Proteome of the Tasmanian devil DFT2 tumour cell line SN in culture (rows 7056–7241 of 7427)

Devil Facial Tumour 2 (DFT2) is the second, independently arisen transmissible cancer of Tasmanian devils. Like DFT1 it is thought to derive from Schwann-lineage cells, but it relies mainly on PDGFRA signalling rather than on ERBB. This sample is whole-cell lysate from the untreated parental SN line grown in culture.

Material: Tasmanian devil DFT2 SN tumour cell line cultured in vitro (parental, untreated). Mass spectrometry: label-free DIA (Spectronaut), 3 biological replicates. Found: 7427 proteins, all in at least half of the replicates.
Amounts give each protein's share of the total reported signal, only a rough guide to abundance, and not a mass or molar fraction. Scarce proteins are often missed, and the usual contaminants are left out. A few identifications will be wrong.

- JMJD7, Jumonji domain containing 7 [G3VVX4]: 2.3 ppm
- PLXNA4, Plexin A4 [G3WT00]: 2.3 ppm
- DOP1B, Dopey N-terminal domain-containing protein [A0A7N4NJE9]: 2.3 ppm
- SEPTIN6, Septin [A0A7N4PFW8]: 2.3 ppm
- TRIAP1, TP53 regulated inhibitor of apoptosis 1 [A0A7N4NNR4]: 2.3 ppm, seen in 2 of 3
- A0A7N4V5Z5, Chromo domain-containing protein: 2.3 ppm
- RHOQ, Ras homolog family member Q [A0A7N4PP17]: 2.3 ppm
- CCNA2, Cyclin A2 [G3VF80]: 2.2 ppm
- LRP6, Low-density lipoprotein receptor-related protein [G3WLX7]: 2.2 ppm
- SLC9A9, Sodium/hydrogen exchanger [A0A7N4P2C5]: 2.2 ppm
- NSD1, Nuclear receptor binding SET domain protein 1 [G3WHJ5]: 2.2 ppm
- DTWD1, tRNA-uridine aminocarboxypropyltransferase [G3VN52]: 2.2 ppm
- PDE1B, Phosphodiesterase [G3WG99]: 2.2 ppm, seen in 2 of 3
- C1orf74, Chromosome 1 open reading frame 74 [A0A7N4NVP6]: 2.2 ppm, seen in 2 of 3
- TNNC1, Troponin C1, slow skeletal and cardiac type [A0A7N4PRG9]: 2.2 ppm, seen in 2 of 3
- AHSA2P, Activator of Hsp90 ATPase AHSA1-like N-terminal domain-containing protein [A0A7N4P2A1]: 2.2 ppm
- KLHL20, Kelch like family member 20 [A0A7N4V4V8]: 2.2 ppm
- ATXN7L3, Ataxin-7-like protein 3 [A0A7N4V324]: 2.2 ppm
- FBXO31, F-box protein 31 [A0A7N4PVU7]: 2.2 ppm, seen in 2 of 3
- CELSR2, Cadherin EGF LAG seven-pass G-type receptor 2 [A0A7N4PWF4]: 2.2 ppm
- AK6, Adenylate kinase isoenzyme 6 [G3WXZ4]: 2.2 ppm
- PHKA1, Phosphorylase b kinase regulatory subunit [G3W039]: 2.2 ppm
- GUF1, GTP binding elongation factor GUF1 [A0A7N4NYT7]: 2.2 ppm
- PTER, Phosphotriesterase-related protein [A0A7N4V3J6]: 2.2 ppm, seen in 2 of 3
- A0A7N4NNW7, tRNA (uracil(54)-C(5))-methyltransferase: 2.2 ppm
- POSTN, Periostin [G3WCH7]: 2.2 ppm
- FAM185A, Putative adhesin domain-containing protein [G3WXX9]: 2.2 ppm, seen in 2 of 3
- HDAC4, Histone deacetylase [G3VPG9]: 2.2 ppm
- GEN1, Flap endonuclease GEN chromatin organization modifier domain-containing protein [A0A7N4V490]: 2.2 ppm
- MEGF8, Multiple EGF like domains 8 [A0A7N4Q1T9]: 2.2 ppm, seen in 2 of 3
- VPS13B, Vacuolar protein sorting 13 homolog B [A0A7N4PP46]: 2.2 ppm
- TRAPPC6A, Trafficking protein particle complex subunit 6A [A0A7N4PKP5]: 2.2 ppm, seen in 2 of 3
- CARD19, CARD domain-containing protein [A0A7N4PQA9]: 2.2 ppm, seen in 2 of 3
- DCUN1D4, DCN1-like protein [A0A7N4PZU3]: 2.2 ppm
- STARD4, START domain-containing protein [A0A7N4NG62]: 2.2 ppm
- LOC100920026, Zinc finger protein 420-like [G3VR34]: 2.2 ppm
- ENTR1, Endosome-associated-trafficking regulator 1 [G3VZU8]: 2.2 ppm
- CXCL14, Chemokine interleukin-8-like domain-containing protein [A0A7N4NXU6]: 2.2 ppm, seen in 2 of 3
- LAGE3, L antigen family member 3 [A0A7N4PMU0]: 2.2 ppm
- LOC116422027, Uncharacterized protein [A0A7N4P1F6]: 2.2 ppm
- LOC100916273, Ig-like domain-containing protein [G3VSS0]: 2.2 ppm, seen in 2 of 3
- CCNT2, Cyclin T2 [G3WT26]: 2.2 ppm
- LIPT1, Lipoyltransferase 1 [G3W3X3]: 2.2 ppm
- LOC100925589, Olfactory receptor [G3VMF6]: 2.2 ppm
- MARK4, non-specific serine/threonine protein kinase [A0A7N4NXG3]: 2.1 ppm, seen in 2 of 3
- PRSS23, Serine protease 23 [A0A7N4UXK1]: 2.1 ppm, seen in 2 of 3
- QSOX1, Sulfhydryl oxidase [A0A7N4P648]: 2.1 ppm, seen in 2 of 3
- FASTKD3, FAST kinase domains 3 [G3VW36]: 2.1 ppm
- ESS2, Ess-2 splicing factor homolog [G3W1E0]: 2.1 ppm
- UBE3B, HECT-type E3 ubiquitin transferase [G3WC70]: 2.1 ppm
- JAG1, Delta-like protein [G3X2B1]: 2.1 ppm
- SNAP91, Synaptosome associated protein 91 [A0A7N4PGJ8]: 2.1 ppm, seen in 2 of 3
- SENP2, SUMO specific peptidase 2 [A0A7N4NYN4]: 2.1 ppm
- FNIP1, UDENN FNIP1/2-type domain-containing protein [G3VMG9]: 2.1 ppm
- LOC105750613, Sushi domain-containing protein [A0A7N4P1J4]: 2.1 ppm, seen in 2 of 3
- POU3F1, POU domain protein [A0A7N4NI94]: 2.1 ppm
- RHBDF2, Inactive rhomboid protein [G3WUB6]: 2.1 ppm
- ANKRD52, Ankyrin repeat domain 52 [G3VE85]: 2.1 ppm
- HIGD1A, HIG1 domain-containing protein [A0A7N4PZD9]: 2.1 ppm
- A0A7N4P7D0, Actin-related protein 2/3 complex subunit: 2.1 ppm, seen in 2 of 3
- STK36, Serine/threonine kinase 36 [G3WSE5]: 2.1 ppm
- RNF112, RING-type domain-containing protein [G3WLF8]: 2.1 ppm, seen in 2 of 3
- ZNHIT6, HIT-type domain-containing protein [A0A7N4UYB2]: 2.1 ppm
- ANKRD11, Ankyrin repeat domain containing 11 [G3WN13]: 2.1 ppm
- ATAT1, Alpha-tubulin N-acetyltransferase 1 [G3VXS2]: 2.1 ppm
- SH3BP4, SH3 domain binding protein 4 [G3VX87]: 2.1 ppm
- ZBTB47, Zinc finger and BTB domain containing 47 [A0A7N4PWI0]: 2.1 ppm
- HBEGF, Heparin binding EGF like growth factor [A0A7N4NV65]: 2 ppm, seen in 2 of 3
- RAB28, RAB28, member RAS oncogene family [G3W5Q2]: 2 ppm
- HMMR, Hyaluronan mediated motility receptor [G3W022]: 2 ppm
- UAP1L1, UDP-N-acetylglucosamine pyrophosphorylase 1 like 1 [G3W9R6]: 2 ppm, seen in 2 of 3
- BMPR1A, receptor protein serine/threonine kinase [A0A7N4PLU0]: 2 ppm
- RLIM, RING-type domain-containing protein [G3W533]: 2 ppm, seen in 2 of 3
- ADGRA1, Adhesion G protein-coupled receptor A1 [A0A7N4V7C8]: 2 ppm
- RMND1, Required for meiotic nuclear division 1 homolog [A0A7N4NI70]: 2 ppm, seen in 2 of 3
- UBE3D, E3 ubiquitin-protein ligase E3D [A0A7N4NJQ7]: 2 ppm
- YIPF6, Protein YIPF [A0A7N4UZS6]: 2 ppm, seen in 2 of 3
- MYO19, Myosin motor domain-containing protein [G3VNT8]: 2 ppm
- ADCY9, Adenylate cyclase 9 [G3WH44]: 2 ppm
- ARID5A, ARID domain-containing protein [A0A7N4P0L7]: 2 ppm
- USH1C, USH1 protein network component harmonin [G3WYX6]: 2 ppm, seen in 2 of 3
- LRRC28, Leucine rich repeat containing 28 [A0A7N4PKH3]: 2 ppm
- SLC5A3, Solute carrier family 5 member 3 [A0A7N4PPN8]: 2 ppm
- MEIS1, Meis homeobox 1 [G3WVM8]: 2 ppm
- TCF12, BHLH domain-containing protein [A0A7N4PNT7]: 2 ppm, seen in 2 of 3
- ZNF746, Zinc finger protein 746 [G3VJK5]: 2 ppm
- ZNF592, Zinc finger protein 592 [G3WUT4]: 2 ppm
- USP6NL, USP6 N-terminal like [A0A7N4UZB7]: 2 ppm
- ARHGAP19, Rho GTPase activating protein 19 [A0A7N4PVS2]: 2 ppm
- THBS4, Thrombospondin 4 [G3W8V6]: 2 ppm
- DMWD, DM1 locus, WD repeat containing [A0A7N4PKY0]: 2 ppm, seen in 2 of 3
- CENPI, Centromere protein I [A0A7N4PH28]: 2 ppm
- CRLS1, Cardiolipin synthase 1 [A0A7N4PQT4]: 2 ppm, seen in 2 of 3
- PLXNA3, Plexin A3 [G3VVS5]: 2 ppm
- SUPT20H, SPT20 homolog, SAGA complex component [A0A7N4NUT0]: 1.9 ppm
- RAVER2, Ribonucleoprotein, PTB binding 2 [G3WNY8]: 1.9 ppm
- PHF21A, PHD finger protein 21A [G3WM66]: 1.9 ppm
- SLC25A43, Solute carrier family 25 member 43 [G3VQH8]: 1.9 ppm
- C3orf38, Chromosome 3 open reading frame 38 [G3W273]: 1.9 ppm
- PPP2R3C, Serine/threonine-protein phosphatase 2A regulatory subunit B'' subunit gamma [G3VP59]: 1.9 ppm
- RASSF8, Ras association domain family member 8 [G3WGD8]: 1.9 ppm
- ALG8, Alpha-1,3-glucosyltransferase [A0A7N4Q0D3]: 1.9 ppm
- FNDC1, Fibronectin type III domain containing 1 [G3WG83]: 1.9 ppm, seen in 2 of 3
- TPD52, Tumor protein D52 [A0A7N4P448]: 1.9 ppm, seen in 2 of 3
- MMS22L, Protein MMS22-like [G3WXB3]: 1.9 ppm
- RGS12, Regulator of G protein signaling 12 [G3VGY1]: 1.9 ppm, seen in 2 of 3
- G3VVL9, CARD domain-containing protein: 1.9 ppm
- A0A7N4NZT2, Uncharacterized protein: 1.9 ppm
- RND2, Rho family GTPase 2 [G3WED4]: 1.9 ppm, seen in 2 of 3
- DOP1A, DOP1 leucine zipper like protein A [G3WTC8]: 1.9 ppm
- URGCP, VLIG-type G domain-containing protein [G3VSW6]: 1.9 ppm
- BORCS8, BLOC-1 related complex subunit 8 [A0A7N4NV60]: 1.9 ppm, seen in 2 of 3
- MMADHC, Metabolism of cobalamin associated D [G3WNA3]: 1.9 ppm, seen in 2 of 3
- MASTL, Microtubule associated serine/threonine kinase like [G3W9D7]: 1.9 ppm
- TLK1, Tousled like kinase 1 [A0A7N4NWN4]: 1.9 ppm
- ALKBH2, Fe2OG dioxygenase domain-containing protein [A0A7N4Q2G8]: 1.9 ppm
- ING1, Inhibitor of growth protein [A0A7N4PWT5]: 1.9 ppm
- ACSM3, Acyl-CoA synthetase medium chain family member 3 [A0A7N4PLG7]: 1.9 ppm, seen in 2 of 3
- SLC39A11, Solute carrier family 39 member 11 [G3WWH3]: 1.9 ppm
- BDNF, Brain-derived neurotrophic factor [A0A7N4NXK6]: 1.8 ppm, seen in 2 of 3
- NR2C1, Nuclear receptor subfamily 2 group C member 1 [G3VMA2]: 1.8 ppm
- DAGLA, sn-1-specific diacylglycerol lipase [A0A7N4PFZ2]: 1.8 ppm
- BMAL1, Aryl hydrocarbon receptor nuclear translocator like [G3WYG6]: 1.8 ppm
- A0A7N4P173, tRNA wybutosine-synthesizing protein 3 homolog: 1.8 ppm
- RUNX1, Runt-related transcription factor [G3WPP2]: 1.8 ppm, seen in 2 of 3
- BACH1, BTB domain and CNC homolog 1 [G3VW30]: 1.8 ppm
- DCAKD, Dephospho-CoA kinase domain containing [G3W899]: 1.8 ppm
- REST, C2H2-type domain-containing protein [A0A7N4Q0D6]: 1.8 ppm
- WDR6, Uncharacterized protein [G3WPA5]: 1.8 ppm
- KATNBL1, Katanin regulatory subunit B1 like 1 [A0A7N4NG15]: 1.8 ppm
- STK32B, Serine/threonine kinase 32B [A0A7N4NYK9]: 1.8 ppm
- COL1A2, Fibrillar collagen NC1 domain-containing protein [G3VSR0]: 1.8 ppm, seen in 2 of 3
- LOC100933293, Zinc finger protein 445 [A0A7N4V3B4]: 1.8 ppm
- PDSS1, Decaprenyl diphosphate synthase subunit 1 [G3WDJ1]: 1.8 ppm
- HPS1, HPS1 biogenesis of lysosomal organelles complex 3 subunit 1 [G3WVU2]: 1.8 ppm
- TMEM127, Transmembrane protein 127 [A0A7N4Q049]: 1.8 ppm
- EPB41L5, Erythrocyte membrane protein band 4.1 like 5 [A0A7N4P7Z8]: 1.8 ppm, seen in 2 of 3
- QSER1, Glutamine and serine rich 1 [A0A7N4NVI3]: 1.8 ppm
- VDR, Vitamin D3 receptor [A0A7N4NSH7]: 1.8 ppm, seen in 2 of 3
- IL17RA, SEFIR domain-containing protein [A0A7N4PS96]: 1.8 ppm, seen in 2 of 3
- HECW2, HECT-type E3 ubiquitin transferase [G3WQL5]: 1.8 ppm
- ZDHHC15, Palmitoyltransferase [G3W1Y7]: 1.8 ppm
- ADNP2, ADNP homeobox 2 [A0A7N4NYC9]: 1.8 ppm
- TMEM231, Transmembrane protein 231 [A0A7N4PHP5]: 1.7 ppm, seen in 2 of 3
- GTF3A, General transcription factor IIIA [G3WX46]: 1.7 ppm
- ZNHIT1, Zinc finger HIT-type containing 1 [G3VEG1]: 1.7 ppm, seen in 2 of 3
- FAM107A, Family with sequence similarity 107 member A [A0A7N4V4C6]: 1.7 ppm, seen in 2 of 3
- SH3TC1, SH3 domain and tetratricopeptide repeats 1 [G3WRN3]: 1.7 ppm, seen in 2 of 3
- RNF220, RING-type domain-containing protein [A0A7N4PCN7]: 1.7 ppm
- HERC1, HECT and RLD domain containing E3 ubiquitin protein ligase family member 1 [A0A7N4PZL0]: 1.7 ppm
- LOC100921186, DUF4203 domain-containing protein [G3W3X4]: 1.7 ppm
- BCAT2, Branched-chain-amino-acid aminotransferase [G3VRI2]: 1.7 ppm, seen in 2 of 3
- LRP10, LDL receptor related protein 10 [G3WHR5]: 1.7 ppm
- FBRS, Fibrosin [A0A7N4V6H9]: 1.7 ppm, seen in 2 of 3
- ATP7A, P-type Cu(+) transporter [G3WHT2]: 1.7 ppm
- FBXW8, F-box and WD repeat domain containing 8 [A0A7N4PSV2]: 1.7 ppm
- USP12, Ubiquitin specific peptidase 12 [G3WU91]: 1.7 ppm, seen in 2 of 3
- SCAMP2, Secretory carrier-associated membrane protein [A0A7N4PXM9]: 1.7 ppm, seen in 2 of 3
- HERPUD1, Homocysteine inducible ER protein with ubiquitin like domain 1 [A0A7N4NYM7]: 1.7 ppm
- B4GALT3, Beta-1,4-galactosyltransferase [G3WVH0]: 1.7 ppm
- DNAJB9, DnaJ heat shock protein family (Hsp40) member B9 [A0A7N4NU73]: 1.7 ppm
- C1QTNF3, C1q and TNF related 3 [A0A7N4PMW9]: 1.7 ppm, seen in 2 of 3
- ANO8, Anoctamin [G3WNW3]: 1.7 ppm, seen in 2 of 3
- RWDD2B, RWD domain containing 2B [G3W0P9]: 1.7 ppm
- TBC1D20, TBC1 domain family member 20 [G3VUN0]: 1.7 ppm, seen in 2 of 3
- ELOVL5, Elongation of very long chain fatty acids protein 5 [A0A7N4NY58]: 1.7 ppm, seen in 2 of 3
- LRRC75A, Leucine rich repeat containing 75A [G3VE87]: 1.7 ppm
- MTRF1L, Mitochondrial translation release factor 1 like [A0A7N4UX32]: 1.7 ppm, seen in 2 of 3
- IFT20, Intraflagellar transport 20 [A0A7N4PKN5]: 1.7 ppm
- FKBP1B, peptidylprolyl isomerase [G3VJS9]: 1.6 ppm
- TRMT61B, tRNA (adenine(58)-N(1))-methyltransferase [G3W6N4]: 1.6 ppm, seen in 2 of 3
- CCDC71L, Coiled-coil domain containing 71 like [A0A7N4V555]: 1.6 ppm, seen in 2 of 3
- ZNF276, Zinc finger protein 276 [A0A7N4PFY7]: 1.6 ppm, seen in 2 of 3
- HELB, DNA helicase B [G3VPE9]: 1.6 ppm, seen in 2 of 3
- CDK18, Cyclin dependent kinase 18 [G3WR55]: 1.6 ppm, seen in 2 of 3
- FGD4, FYVE, RhoGEF and PH domain containing 4 [A0A7N4PKU0]: 1.6 ppm
- LPIN2, phosphatidate phosphatase [G3VZS7]: 1.6 ppm
- GJA1, Gap junction protein [A0A7N4NN51]: 1.6 ppm
- CHST3, Sulfotransferase [A0A7N4V4Q6]: 1.6 ppm, seen in 2 of 3
- DLG4, Discs large MAGUK scaffold protein 4 [G3W2S4]: 1.6 ppm, seen in 2 of 3
- C4H1orf21, Uncharacterized protein [A0A7N4V0H7]: 1.6 ppm, seen in 2 of 3
- LOC100920521, Cytochrome P450 family 7 subfamily B member 1 [A0A7N4V1U6]: 1.6 ppm
- LOC105749671, Uncharacterized protein [G3VGG2]: 1.6 ppm
- GABARAP, GABA type A receptor-associated protein [G3W1T9]: 1.6 ppm, seen in 2 of 3
- CEP290, Centrosomal protein of 290kDa coiled-coil region domain-containing protein [A0A7N4NY10]: 1.6 ppm
- GHDC, GH3 domain containing [A0A7N4V2Y6]: 1.6 ppm, seen in 2 of 3